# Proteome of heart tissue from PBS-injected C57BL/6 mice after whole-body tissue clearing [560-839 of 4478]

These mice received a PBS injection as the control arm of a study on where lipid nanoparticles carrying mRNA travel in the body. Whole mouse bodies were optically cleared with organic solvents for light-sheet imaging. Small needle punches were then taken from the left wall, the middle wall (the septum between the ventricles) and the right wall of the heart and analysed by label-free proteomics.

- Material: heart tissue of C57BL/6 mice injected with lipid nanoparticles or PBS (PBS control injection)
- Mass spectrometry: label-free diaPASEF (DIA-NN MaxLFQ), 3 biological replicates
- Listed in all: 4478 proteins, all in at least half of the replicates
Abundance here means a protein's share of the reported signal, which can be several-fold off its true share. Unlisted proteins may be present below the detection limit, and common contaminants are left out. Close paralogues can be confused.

{"symbol": "Apip", "protein": "Methylthioribulose-1-phosphate dehydratase", "abundance (%)": 0.021}
{"symbol": "Fam162a", "protein": "Protein FAM162A", "abundance (%)": 0.021}
{"symbol": "Rab7a", "protein": "Ras-related protein Rab-7a", "abundance (%)": 0.021}
{"symbol": "Art3", "protein": "Ecto-ADP-ribosyltransferase 3", "abundance (%)": 0.021}
{"symbol": "Eloc", "protein": "Elongin-C", "abundance (%)": 0.021}
{"symbol": "Dnaja4", "protein": "DnaJ homolog subfamily A member 4", "abundance (%)": 0.021}
{"symbol": "Fgb", "protein": "Fibrinogen beta chain", "abundance (%)": 0.021}
{"symbol": "Pdk1", "protein": "[Pyruvate dehydrogenase (acetyl-transferring)] kinase isozyme 1, mitochondrial", "abundance (%)": 0.021}
{"symbol": "Zfp773", "protein": "Zinc finger protein 773", "abundance (%)": 0.021}
{"symbol": "Shmt2", "protein": "Serine hydroxymethyltransferase, mitochondrial", "abundance (%)": 0.021}
{"symbol": "Memo1", "protein": "Protein MEMO1", "abundance (%)": 0.021}
{"symbol": "Rps12", "protein": "Small ribosomal subunit protein eS12", "abundance (%)": 0.021}
{"symbol": "Psma1", "protein": "Proteasome subunit alpha type-1", "abundance (%)": 0.021}
{"symbol": "Ckb", "protein": "Creatine kinase B-type", "abundance (%)": 0.021}
{"symbol": "Akr1b10", "protein": "Aldo-keto reductase family 1, member B10 (aldose reductase)", "abundance (%)": 0.021}
{"symbol": "Hspb6", "protein": "Heat shock protein beta-6", "abundance (%)": 0.021}
{"symbol": "Dnpep", "protein": "Aspartyl aminopeptidase", "abundance (%)": 0.021}
{"symbol": "Tpt1", "protein": "Translationally-controlled tumor protein", "abundance (%)": 0.021}
{"symbol": "H1-5", "protein": "Histone H1.5", "abundance (%)": 0.021}
{"symbol": "Copa", "protein": "Coatomer subunit alpha", "abundance (%)": 0.021}
{"symbol": "Sfpq", "protein": "Splicing factor, proline- and glutamine-rich", "abundance (%)": 0.021}
{"symbol": "Timmdc1", "protein": "Complex I assembly factor TIMMDC1, mitochondrial", "abundance (%)": 0.021}
{"symbol": "Ssbp1", "protein": "Single-stranded DNA-binding protein, mitochondrial", "abundance (%)": 0.021}
{"symbol": "Ilk", "protein": "Scaffold protein ILK", "abundance (%)": 0.02}
{"symbol": "Atp5mf", "protein": "ATP synthase F(0) complex subunit f, mitochondrial", "abundance (%)": 0.02}
{"symbol": "Ecsit", "protein": "Evolutionarily conserved signaling intermediate in Toll pathway, mitochondrial", "abundance (%)": 0.02}
{"symbol": "Endog", "protein": "Endonuclease G, mitochondrial", "abundance (%)": 0.02}
{"symbol": "Fkbp4", "protein": "Peptidyl-prolyl cis-trans isomerase FKBP4", "abundance (%)": 0.02}
{"symbol": "Letm1", "protein": "Mitochondrial proton/calcium exchanger protein", "abundance (%)": 0.02}
{"symbol": "Mrps24", "protein": "Small ribosomal subunit protein uS3m", "abundance (%)": 0.02}
{"symbol": "Akr1e2", "protein": "1,5-anhydro-D-fructose reductase", "abundance (%)": 0.02}
{"symbol": "Fkbp3", "protein": "Peptidyl-prolyl cis-trans isomerase FKBP3", "abundance (%)": 0.02}
{"symbol": "Ipo5", "protein": "Importin-5", "abundance (%)": 0.02}
{"symbol": "Rpl7", "protein": "Large ribosomal subunit protein uL30", "abundance (%)": 0.02}
{"symbol": "Gstp1", "protein": "Glutathione S-transferase P 1", "abundance (%)": 0.02}
{"symbol": "Pebp1", "protein": "Phosphatidylethanolamine-binding protein 1", "abundance (%)": 0.02}
{"symbol": "Acot7", "protein": "Cytosolic acyl coenzyme A thioester hydrolase", "abundance (%)": 0.02}
{"symbol": "Adk", "protein": "Adenosine kinase", "abundance (%)": 0.02}
{"symbol": "Sacm1l", "protein": "Phosphatidylinositol-3-phosphatase SAC1", "abundance (%)": 0.02}
{"symbol": "Adcy9", "protein": "Adenylate cyclase type 9", "abundance (%)": 0.02}
{"symbol": "Dstn", "protein": "Destrin", "abundance (%)": 0.02}
{"symbol": "Nfs1", "protein": "Cysteine desulfurase", "abundance (%)": 0.02}
{"symbol": "Ehd2", "protein": "EH domain-containing protein 2", "abundance (%)": 0.02}
{"symbol": "Usp5", "protein": "Ubiquitin carboxyl-terminal hydrolase 5", "abundance (%)": 0.02}
{"symbol": "Rab11b", "protein": "Ras-related protein Rab-11B", "abundance (%)": 0.02}
{"symbol": "Pcca", "protein": "Propionyl-CoA carboxylase alpha chain, mitochondrial", "abundance (%)": 0.02}
{"symbol": "Gpd1l", "protein": "Glycerol-3-phosphate dehydrogenase 1-like protein", "abundance (%)": 0.02}
{"symbol": "Paics", "protein": "Bifunctional phosphoribosylaminoimidazole carboxylase/phosphoribosylaminoimidazole succinocarboxamide synthetase", "abundance (%)": 0.02}
{"symbol": "Cnbp", "protein": "CCHC-type zinc finger nucleic acid binding protein", "abundance (%)": 0.02}
{"symbol": "Trim50", "protein": "E3 ubiquitin-protein ligase TRIM50", "abundance (%)": 0.02}
{"symbol": "Myzap", "protein": "Myocardial zonula adherens protein", "abundance (%)": 0.019}
{"symbol": "Ethe1", "protein": "Persulfide dioxygenase ETHE1, mitochondrial", "abundance (%)": 0.019}
{"symbol": "Atp5mg", "protein": "ATP synthase F(0) complex subunit g, mitochondrial", "abundance (%)": 0.019}
{"symbol": "Rnh1", "protein": "Ribonuclease inhibitor", "abundance (%)": 0.019}
{"symbol": "Ndufaf3", "protein": "NADH dehydrogenase [ubiquinone] 1 alpha subcomplex assembly factor 3", "abundance (%)": 0.019}
{"symbol": "Actn1", "protein": "Alpha-actinin-1", "abundance (%)": 0.019}
{"symbol": "Mtch2", "protein": "Mitochondrial carrier homolog 2", "abundance (%)": 0.019}
{"symbol": "Fkbp1a", "protein": "Peptidyl-prolyl cis-trans isomerase FKBP1A", "abundance (%)": 0.019}
{"symbol": "Itga7", "protein": "Integrin alpha-7", "abundance (%)": 0.019}
{"symbol": "Hsp90b1", "protein": "Endoplasmin", "abundance (%)": 0.019}
{"symbol": "Hnrnpu", "protein": "Heterogeneous nuclear ribonucleoprotein U", "abundance (%)": 0.019}
{"symbol": "Mtarc2", "protein": "Mitochondrial amidoxime reducing component 2", "abundance (%)": 0.019}
{"symbol": "Cct8", "protein": "T-complex protein 1 subunit theta", "abundance (%)": 0.019}
{"symbol": "Ppp2r1a", "protein": "Serine/threonine-protein phosphatase 2A 65 kDa regulatory subunit A alpha isoform", "abundance (%)": 0.019}
{"symbol": "Isca1", "protein": "Iron-sulfur cluster assembly 1 homolog, mitochondrial", "abundance (%)": 0.019}
{"symbol": "Cab39", "protein": "Calcium-binding protein 39", "abundance (%)": 0.019}
{"symbol": "Gstt1", "protein": "Glutathione S-transferase theta-1", "abundance (%)": 0.019}
{"symbol": "Apoa1", "protein": "Apolipoprotein A-I", "abundance (%)": 0.019}
{"symbol": "Tlcd1", "protein": "TLC domain-containing protein 1", "abundance (%)": 0.019}
{"symbol": "Me3", "protein": "NADP-dependent malic enzyme, mitochondrial", "abundance (%)": 0.019}
{"symbol": "Pi4ka", "protein": "Phosphatidylinositol 4-kinase alpha", "abundance (%)": 0.019}
{"symbol": "Capn2", "protein": "Calpain-2 catalytic subunit", "abundance (%)": 0.019}
{"symbol": "Serpinb6", "protein": "Serpin B6", "abundance (%)": 0.019}
{"symbol": "Mtx1", "protein": "Metaxin-1", "abundance (%)": 0.019}
{"symbol": "Cav3", "protein": "Caveolin-3", "abundance (%)": 0.019}
{"symbol": "Amacr", "protein": "Alpha-methylacyl-CoA racemase", "abundance (%)": 0.018}
{"symbol": "Dglucy", "protein": "D-glutamate cyclase, mitochondrial", "abundance (%)": 0.018}
{"symbol": "Plpbp", "protein": "Pyridoxal phosphate homeostasis protein", "abundance (%)": 0.018}
{"symbol": "Cops6", "protein": "COP9 signalosome complex subunit 6", "abundance (%)": 0.018}
{"symbol": "Clybl", "protein": "Citramalyl-CoA lyase, mitochondrial", "abundance (%)": 0.018}
{"symbol": "Rab2a", "protein": "Ras-related protein Rab-2A", "abundance (%)": 0.018}
{"symbol": "Anxa5", "protein": "Annexin A5", "abundance (%)": 0.018}
{"symbol": "Rps18", "protein": "Small ribosomal subunit protein uS13", "abundance (%)": 0.018}
{"symbol": "Gja1", "protein": "Gap junction alpha-1 protein", "abundance (%)": 0.018}
{"symbol": "Ndufa12", "protein": "NADH dehydrogenase [ubiquinone] 1 alpha subcomplex subunit 12", "abundance (%)": 0.018}
{"symbol": "Ccdc90b", "protein": "Coiled-coil domain-containing protein 90B, mitochondrial", "abundance (%)": 0.018}
{"symbol": "Ca1", "protein": "Carbonic anhydrase 1", "abundance (%)": 0.018}
{"symbol": "Ndufaf1", "protein": "Complex I intermediate-associated protein 30, mitochondrial", "abundance (%)": 0.018}
{"symbol": "Vapb", "protein": "Vesicle-associated membrane protein-associated protein B", "abundance (%)": 0.018}
{"symbol": "Mtx2", "protein": "Metaxin-2", "abundance (%)": 0.018}
{"symbol": "Tsfm", "protein": "Elongation factor Ts, mitochondrial", "abundance (%)": 0.018}
{"symbol": "Ube2i", "protein": "SUMO-conjugating enzyme UBC9", "abundance (%)": 0.018}
{"symbol": "Unc45b", "protein": "Protein unc-45 homolog B", "abundance (%)": 0.018}
{"symbol": "Sptb", "protein": "Spectrin beta chain, erythrocytic", "abundance (%)": 0.018}
{"symbol": "Myl7", "protein": "Myosin regulatory light chain 2, atrial isoform", "abundance (%)": 0.018}
{"symbol": "Reep5", "protein": "Receptor expression-enhancing protein 5", "abundance (%)": 0.017}
{"symbol": "Lclat1", "protein": "Lysocardiolipin acyltransferase 1", "abundance (%)": 0.017}
{"symbol": "Tmem126a", "protein": "Transmembrane protein 126A", "abundance (%)": 0.017}
{"symbol": "Csnk1a1", "protein": "Casein kinase I isoform alpha", "abundance (%)": 0.017}
{"symbol": "Ppib", "protein": "Peptidyl-prolyl cis-trans isomerase B", "abundance (%)": 0.017}
{"symbol": "Flot1", "protein": "Flotillin-1", "abundance (%)": 0.017}
{"symbol": "Aldob", "protein": "Fructose-bisphosphate aldolase B", "abundance (%)": 0.017}
{"symbol": "Pdcd6ip", "protein": "Programmed cell death 6-interacting protein", "abundance (%)": 0.017}
{"symbol": "Psmc3", "protein": "26S proteasome regulatory subunit 6A", "abundance (%)": 0.017}
{"symbol": "Pfn1", "protein": "Profilin-1", "abundance (%)": 0.017}
{"symbol": "Eif4g1", "protein": "Eukaryotic translation initiation factor 4 gamma 1", "abundance (%)": 0.017}
{"symbol": "Poldip2", "protein": "Polymerase delta-interacting protein 2", "abundance (%)": 0.017}
{"symbol": "Osbp", "protein": "Oxysterol-binding protein 1", "abundance (%)": 0.017}
{"symbol": "Rpl18a", "protein": "Large ribosomal subunit protein eL20", "abundance (%)": 0.017}
{"symbol": "Smyd2", "protein": "N-lysine methyltransferase SMYD2", "abundance (%)": 0.017}
{"symbol": "Gstz1", "protein": "Maleylacetoacetate isomerase", "abundance (%)": 0.017}
{"symbol": "Cmbl", "protein": "Carboxymethylenebutenolidase homolog", "abundance (%)": 0.017}
{"symbol": "Phyh", "protein": "Phytanoyl-CoA dioxygenase, peroxisomal", "abundance (%)": 0.017}
{"symbol": "Prep", "protein": "Prolyl endopeptidase", "abundance (%)": 0.017}
{"symbol": "Mrrf", "protein": "Ribosome-recycling factor, mitochondrial", "abundance (%)": 0.017}
{"symbol": "Sri", "protein": "Sorcin", "abundance (%)": 0.017}
{"symbol": "Dap3", "protein": "Small ribosomal subunit protein mS29", "abundance (%)": 0.017}
{"symbol": "Preb", "protein": "Guanine nucleotide-exchange factor SEC12", "abundance (%)": 0.017}
{"symbol": "Ola1", "protein": "Obg-like ATPase 1", "abundance (%)": 0.017}
{"symbol": "Anxa7", "protein": "Annexin A7", "abundance (%)": 0.017}
{"symbol": "Chmp4b", "protein": "Charged multivesicular body protein 4b", "abundance (%)": 0.017}
{"symbol": "Cpox", "protein": "Oxygen-dependent coproporphyrinogen-III oxidase, mitochondrial", "abundance (%)": 0.017}
{"symbol": "Psmd6", "protein": "26S proteasome non-ATPase regulatory subunit 6", "abundance (%)": 0.017}
{"symbol": "Ppfia2", "protein": "Liprin-alpha-2", "abundance (%)": 0.017}
{"symbol": "Krt19", "protein": "Keratin, type I cytoskeletal 19", "abundance (%)": 0.017}
{"symbol": "Cacna1c", "protein": "Voltage-dependent L-type calcium channel subunit alpha-1C", "abundance (%)": 0.017}
{"symbol": "Pfkp", "protein": "ATP-dependent 6-phosphofructokinase, platelet type", "abundance (%)": 0.017}
{"symbol": "Men1", "protein": "Menin", "abundance (%)": 0.016}
{"symbol": "Dars1", "protein": "Aspartate--tRNA ligase, cytoplasmic", "abundance (%)": 0.016}
{"symbol": "Tln1", "protein": "Talin-1", "abundance (%)": 0.016}
{"symbol": "Dctn1", "protein": "Dynactin subunit 1", "abundance (%)": 0.016}
{"symbol": "Ptges3", "protein": "Prostaglandin E synthase 3", "abundance (%)": 0.016}
{"symbol": "Pfkl", "protein": "ATP-dependent 6-phosphofructokinase, liver type", "abundance (%)": 0.016}
{"symbol": "Rps21", "protein": "Small ribosomal subunit protein eS21", "abundance (%)": 0.016}
{"symbol": "Ldhd", "protein": "Probable D-lactate dehydrogenase, mitochondrial", "abundance (%)": 0.016}
{"symbol": "Cct7", "protein": "T-complex protein 1 subunit eta", "abundance (%)": 0.016}
{"symbol": "Msrb2", "protein": "Methionine-R-sulfoxide reductase B2, mitochondrial", "abundance (%)": 0.016}
{"symbol": "Fhl1", "protein": "Four and a half LIM domains protein 1", "abundance (%)": 0.016}
{"symbol": "Tfrc", "protein": "Transferrin receptor protein 1", "abundance (%)": 0.016}
{"symbol": "Cops2", "protein": "COP9 signalosome complex subunit 2", "abundance (%)": 0.016}
{"symbol": "Plaa", "protein": "Phospholipase A-2-activating protein", "abundance (%)": 0.016}
{"symbol": "Wfs1", "protein": "Wolframin", "abundance (%)": 0.016}
{"symbol": "Snupn", "protein": "Snurportin-1", "abundance (%)": 0.016}
{"symbol": "Mmut", "protein": "Methylmalonyl-CoA mutase, mitochondrial", "abundance (%)": 0.016}
{"symbol": "Palmd", "protein": "Palmdelphin", "abundance (%)": 0.016}
{"symbol": "Otub1", "protein": "Ubiquitin thioesterase OTUB1", "abundance (%)": 0.016}
{"symbol": "Glrx3", "protein": "Glutaredoxin-3", "abundance (%)": 0.016}
{"symbol": "Ndufs6", "protein": "NADH dehydrogenase [ubiquinone] iron-sulfur protein 6, mitochondrial", "abundance (%)": 0.016}
{"symbol": "Plg", "protein": "Plasminogen", "abundance (%)": 0.016}
{"symbol": "S100a9", "protein": "Protein S100-A9", "abundance (%)": 0.016}
{"symbol": "Rpl14", "protein": "Large ribosomal subunit protein eL14", "abundance (%)": 0.016}
{"symbol": "Sccpdh", "protein": "Saccharopine dehydrogenase-like oxidoreductase", "abundance (%)": 0.016}
{"symbol": "Gcdh", "protein": "Glutaryl-CoA dehydrogenase, mitochondrial", "abundance (%)": 0.016}
{"symbol": "Anxa11", "protein": "Annexin A11", "abundance (%)": 0.016}
{"symbol": "Cdh2", "protein": "Cadherin-2", "abundance (%)": 0.016}
{"symbol": "Lims1", "protein": "LIM and senescent cell antigen-like-containing domain protein 1", "abundance (%)": 0.016}
{"symbol": "Mcts1", "protein": "Malignant T-cell-amplified sequence 1", "abundance (%)": 0.016}
{"symbol": "Fabp5", "protein": "Fatty acid-binding protein 5", "abundance (%)": 0.016}
{"symbol": "Ptgr2", "protein": "Prostaglandin reductase 2", "abundance (%)": 0.016}
{"symbol": "Blvra", "protein": "Biliverdin reductase A", "abundance (%)": 0.016}
{"symbol": "Lancl1", "protein": "Glutathione S-transferase LANCL1", "abundance (%)": 0.015}
{"symbol": "Pmpca", "protein": "Mitochondrial-processing peptidase subunit alpha", "abundance (%)": 0.015}
{"symbol": "Cct6a", "protein": "T-complex protein 1 subunit zeta", "abundance (%)": 0.015}
{"symbol": "Nipsnap1", "protein": "Protein NipSnap homolog 1", "abundance (%)": 0.015}
{"symbol": "Nes", "protein": "Nestin", "abundance (%)": 0.015}
{"symbol": "Tst", "protein": "Thiosulfate sulfurtransferase", "abundance (%)": 0.015}
{"symbol": "Serpinb6b", "protein": "NK13", "abundance (%)": 0.015}
{"symbol": "Rpl6", "protein": "Large ribosomal subunit protein eL6", "abundance (%)": 0.015}
{"symbol": "Cavin3", "protein": "Caveolae-associated protein 3", "abundance (%)": 0.015}
{"symbol": "Col6a6", "protein": "Collagen alpha-6(VI) chain", "abundance (%)": 0.015}
{"symbol": "Npm1", "protein": "Nucleophosmin", "abundance (%)": 0.015}
{"symbol": "Lrrc59", "protein": "Leucine-rich repeat-containing protein 59", "abundance (%)": 0.015}
{"symbol": "Sdr39u1", "protein": "Epimerase family protein SDR39U1", "abundance (%)": 0.015}
{"symbol": "Ogdhl", "protein": "oxoglutarate dehydrogenase (succinyl-transferring)", "abundance (%)": 0.015}
{"symbol": "Clpb", "protein": "Mitochondrial disaggregase", "abundance (%)": 0.015}
{"symbol": "Cald1", "protein": "Caldesmon 1", "abundance (%)": 0.015}
{"symbol": "Rpl4", "protein": "Large ribosomal subunit protein uL4", "abundance (%)": 0.015}
{"symbol": "Mre11", "protein": "Double-strand break repair protein MRE11", "abundance (%)": 0.015}
{"symbol": "Cul5", "protein": "Cullin-5", "abundance (%)": 0.015}
{"symbol": "Ftl1", "protein": "Ferritin light chain 1", "abundance (%)": 0.015}
{"symbol": "Rps2", "protein": "Small ribosomal subunit protein uS5", "abundance (%)": 0.015}
{"symbol": "Rps20", "protein": "Small ribosomal subunit protein uS10", "abundance (%)": 0.015}
{"symbol": "Cfl2", "protein": "Cofilin-2", "abundance (%)": 0.015}
{"symbol": "Usp14", "protein": "Ubiquitin carboxyl-terminal hydrolase 14", "abundance (%)": 0.015}
{"symbol": "Mrpl43", "protein": "Large ribosomal subunit protein mL43", "abundance (%)": 0.015}
{"symbol": "Lgals1", "protein": "Galectin-1", "abundance (%)": 0.015}
{"symbol": "Ndufa6", "protein": "NADH dehydrogenase [ubiquinone] 1 alpha subcomplex subunit 6", "abundance (%)": 0.015}
{"symbol": "Cct5", "protein": "T-complex protein 1 subunit epsilon", "abundance (%)": 0.015}
{"symbol": "Bag3", "protein": "BAG family molecular chaperone regulator 3", "abundance (%)": 0.015}
{"symbol": "Psma5", "protein": "Proteasome subunit alpha type-5", "abundance (%)": 0.015}
{"symbol": "Acsl6", "protein": "Long-chain-fatty-acid--CoA ligase 6", "abundance (%)": 0.015}
{"symbol": "Ca2", "protein": "Carbonic anhydrase 2", "abundance (%)": 0.015}
{"symbol": "Cdc42", "protein": "Cell division control protein 42 homolog", "abundance (%)": 0.015}
{"symbol": "Nedd4", "protein": "E3 ubiquitin-protein ligase NEDD4", "abundance (%)": 0.015}
{"symbol": "Slc30a9", "protein": "Proton-coupled zinc antiporter SLC30A9, mitochondrial", "abundance (%)": 0.015}
{"symbol": "Maob", "protein": "Amine oxidase [flavin-containing] B", "abundance (%)": 0.015}
{"symbol": "Akap1", "protein": "A-kinase anchor protein 1, mitochondrial", "abundance (%)": 0.015}
{"symbol": "Coq6", "protein": "Ubiquinone biosynthesis monooxygenase COQ6, mitochondrial", "abundance (%)": 0.015}
{"symbol": "Snrnp200", "protein": "U5 small nuclear ribonucleoprotein 200 kDa helicase", "abundance (%)": 0.015}
{"symbol": "Gnpat", "protein": "Dihydroxyacetone phosphate acyltransferase", "abundance (%)": 0.015}
{"symbol": "Ktn1", "protein": "Kinectin", "abundance (%)": 0.015}
{"symbol": "Timm29", "protein": "Mitochondrial import inner membrane translocase subunit Tim29", "abundance (%)": 0.015}
{"symbol": "Timm21", "protein": "Mitochondrial import inner membrane translocase subunit Tim21", "abundance (%)": 0.015}
{"symbol": "Arhgdia", "protein": "Rho GDP-dissociation inhibitor 1", "abundance (%)": 0.015}
{"symbol": "Snu13", "protein": "NHP2-like protein 1", "abundance (%)": 0.015}
{"symbol": "Tpm4", "protein": "Tropomyosin alpha-4 chain", "abundance (%)": 0.015}
{"symbol": "Ppme1", "protein": "Protein phosphatase methylesterase 1", "abundance (%)": 0.015}
{"symbol": "Pacsin2", "protein": "Protein kinase C and casein kinase substrate in neurons protein 2", "abundance (%)": 0.015}
{"symbol": "Rab21", "protein": "Ras-related protein Rab-21", "abundance (%)": 0.015}
{"symbol": "Agr2", "protein": "Anterior gradient protein 2 homolog", "abundance (%)": 0.014}
{"symbol": "Dnah9", "protein": "Dynein, axonemal, heavy chain 9", "abundance (%)": 0.014}
{"symbol": "Tubb4b/Tubb5/Tubb2a/…", "protein": "Tubulin beta-4B chain", "abundance (%)": 0.014}
{"symbol": "Srsf1", "protein": "Serine/arginine-rich splicing factor 1", "abundance (%)": 0.014}
{"symbol": "Nt5c3a", "protein": "Cytosolic 5'-nucleotidase 3A", "abundance (%)": 0.014}
{"symbol": "Stat5a/Stat5b", "protein": "Signal transducer and activator of transcription 5A", "abundance (%)": 0.014}
{"symbol": "Rps3a", "protein": "Small ribosomal subunit protein eS1", "abundance (%)": 0.014}
{"symbol": "Exoc4", "protein": "Exocyst complex component 4", "abundance (%)": 0.014}
{"symbol": "Eef1d", "protein": "Elongation factor 1-delta", "abundance (%)": 0.014}
{"symbol": "Rab5b", "protein": "Ras-related protein Rab-5B", "abundance (%)": 0.014}
{"symbol": "Lpl", "protein": "Lipoprotein lipase", "abundance (%)": 0.014}
{"symbol": "Rpl18", "protein": "Large ribosomal subunit protein eL18", "abundance (%)": 0.014}
{"symbol": "Sqor", "protein": "Sulfide:quinone oxidoreductase, mitochondrial", "abundance (%)": 0.014}
{"symbol": "Smc1a", "protein": "Structural maintenance of chromosomes protein 1A", "abundance (%)": 0.014}
{"symbol": "Eif3b", "protein": "Eukaryotic translation initiation factor 3 subunit B", "abundance (%)": 0.014}
{"symbol": "Rpl10l/Rpl10", "protein": "Large ribosomal subunit protein uL16-like", "abundance (%)": 0.014}
{"symbol": "Psmd1", "protein": "26S proteasome non-ATPase regulatory subunit 1", "abundance (%)": 0.014}
{"symbol": "Tnnc2", "protein": "Troponin C, skeletal muscle", "abundance (%)": 0.014}
{"symbol": "Pfdn2", "protein": "Prefoldin subunit 2", "abundance (%)": 0.014}
{"symbol": "Ddhd2", "protein": "Triacylglycerol hydrolase DDHD2", "abundance (%)": 0.014}
{"symbol": "Lrrfip2", "protein": "Leucine-rich repeat flightless-interacting protein 2", "abundance (%)": 0.014}
{"symbol": "Sgcb", "protein": "Beta-sarcoglycan", "abundance (%)": 0.014}
{"symbol": "Palld", "protein": "Palladin", "abundance (%)": 0.014}
{"symbol": "Pmm2", "protein": "Phosphomannomutase 2", "abundance (%)": 0.014}
{"symbol": "Psmc5", "protein": "26S proteasome regulatory subunit 8", "abundance (%)": 0.014}
{"symbol": "Psme2", "protein": "Proteasome activator complex subunit 2", "abundance (%)": 0.014}
{"symbol": "Psma6", "protein": "Proteasome subunit alpha type-6", "abundance (%)": 0.014}
{"symbol": "Mcee", "protein": "Methylmalonyl-CoA epimerase, mitochondrial", "abundance (%)": 0.014}
{"symbol": "Mrps35", "protein": "Small ribosomal subunit protein mS35", "abundance (%)": 0.014}
{"symbol": "Fasn", "protein": "Fatty acid synthase", "abundance (%)": 0.014}
{"symbol": "Galt", "protein": "Galactose-1-phosphate uridylyltransferase", "abundance (%)": 0.014}
{"symbol": "Gapdhs", "protein": "Glyceraldehyde-3-phosphate dehydrogenase, testis-specific", "abundance (%)": 0.014}
{"symbol": "Dmac2l", "protein": "ATP synthase subunit s, mitochondrial", "abundance (%)": 0.014}
{"symbol": "Eif3c", "protein": "Eukaryotic translation initiation factor 3 subunit C", "abundance (%)": 0.014}
{"symbol": "Eif3g", "protein": "Eukaryotic translation initiation factor 3 subunit G", "abundance (%)": 0.014}
{"symbol": "Lman2", "protein": "Vesicular integral-membrane protein VIP36", "abundance (%)": 0.014}
{"symbol": "Ubr4", "protein": "E3 ubiquitin-protein ligase UBR4", "abundance (%)": 0.014}
{"symbol": "Ahcyl1", "protein": "S-adenosylhomocysteine hydrolase-like protein 1", "abundance (%)": 0.014}
{"symbol": "Mterf2", "protein": "Transcription termination factor 2, mitochondrial", "abundance (%)": 0.014}
{"symbol": "Scgb1a1", "protein": "Uteroglobin", "abundance (%)": 0.014}
{"symbol": "Crtac1", "protein": "Cartilage acidic protein 1", "abundance (%)": 0.014}
{"symbol": "Rps4x", "protein": "Small ribosomal subunit protein eS4", "abundance (%)": 0.014}
{"symbol": "Rmdn1", "protein": "Regulator of microtubule dynamics protein 1", "abundance (%)": 0.014}
{"symbol": "Slc2a4", "protein": "Solute carrier family 2, facilitated glucose transporter member 4", "abundance (%)": 0.014}
{"symbol": "Ampd3", "protein": "AMP deaminase 3", "abundance (%)": 0.014}
{"symbol": "Yars2", "protein": "Tyrosine--tRNA ligase, mitochondrial", "abundance (%)": 0.014}
{"symbol": "Mix23", "protein": "Protein MIX23", "abundance (%)": 0.014}
{"symbol": "Sub1", "protein": "Activated RNA polymerase II transcriptional coactivator p15", "abundance (%)": 0.014}
{"symbol": "Ank2", "protein": "Ankyrin-2", "abundance (%)": 0.014}
{"symbol": "Cpne1", "protein": "Copine-1", "abundance (%)": 0.014}
{"symbol": "Cfh", "protein": "Complement factor H", "abundance (%)": 0.014}
{"symbol": "Rplp0", "protein": "Large ribosomal subunit protein uL10", "abundance (%)": 0.014}
{"symbol": "Rpl17", "protein": "Large ribosomal subunit protein uL22", "abundance (%)": 0.014}
{"symbol": "Lmf2", "protein": "Lipase maturation factor 2", "abundance (%)": 0.014}
{"symbol": "Ranbp1", "protein": "Ran-specific GTPase-activating protein", "abundance (%)": 0.014}
{"symbol": "Aldh1l1", "protein": "Cytosolic 10-formyltetrahydrofolate dehydrogenase", "abundance (%)": 0.014}
{"symbol": "Agpat3", "protein": "1-acyl-sn-glycerol-3-phosphate acyltransferase gamma", "abundance (%)": 0.014}
{"symbol": "Rpn1", "protein": "Dolichyl-diphosphooligosaccharide--protein glycosyltransferase subunit 1", "abundance (%)": 0.014}
{"symbol": "Cops5", "protein": "COP9 signalosome complex subunit 5", "abundance (%)": 0.014}
{"symbol": "Copb1", "protein": "Coatomer subunit beta", "abundance (%)": 0.014}
{"symbol": "Eea1", "protein": "Early endosome antigen 1", "abundance (%)": 0.014}
{"symbol": "Gys1", "protein": "Glycogen [starch] synthase, muscle", "abundance (%)": 0.013}
{"symbol": "Tubb2a/Tubb2b", "protein": "Tubulin beta-2A chain", "abundance (%)": 0.013}
{"symbol": "Tubb5", "protein": "Tubulin beta-5 chain", "abundance (%)": 0.013}
{"symbol": "Psmc2", "protein": "26S proteasome regulatory subunit 7", "abundance (%)": 0.013}
{"symbol": "Abcd3", "protein": "ATP-binding cassette sub-family D member 3", "abundance (%)": 0.013}
{"symbol": "Phkb", "protein": "Phosphorylase b kinase regulatory subunit beta", "abundance (%)": 0.013}
{"symbol": "Asrgl1", "protein": "Isoaspartyl peptidase/L-asparaginase", "abundance (%)": 0.013}
{"symbol": "Dnah7a", "protein": "Dynein, axonemal, heavy chain 7B", "abundance (%)": 0.013}
{"symbol": "Ppp2r5a", "protein": "Serine/threonine-protein phosphatase 2A 56 kDa regulatory subunit alpha isoform", "abundance (%)": 0.013}
{"symbol": "Ddt", "protein": "D-dopachrome decarboxylase", "abundance (%)": 0.013}